**SPAC105.02c (Ankyrin repeat-containing protein C105.02c), Schizosaccharomyces pombe [Q9P7I0]**

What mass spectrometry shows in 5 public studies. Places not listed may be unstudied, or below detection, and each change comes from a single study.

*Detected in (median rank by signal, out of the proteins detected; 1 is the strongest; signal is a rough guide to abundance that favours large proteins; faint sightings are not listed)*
cultured cells  rank 1200 of 2400 (3 studies, 640 to 1700)

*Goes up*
phosphate-free medium for 8 h vs before starvation — Schizosaccharomyces pombe whole-cell lysates — 1.4x
phosphate-free medium for 12 h vs before starvation — Schizosaccharomyces pombe whole-cell lysates — 1.5x
phosphate-free medium for 24 h vs before starvation — Schizosaccharomyces pombe whole-cell lysates — 1.6x
phosphate starvation for 12 h vs phosphate-replete medium — culture medium of Schizosaccharomyces pombe cells grown in defined synthetic medium for 12 h — 1.5x (n=3)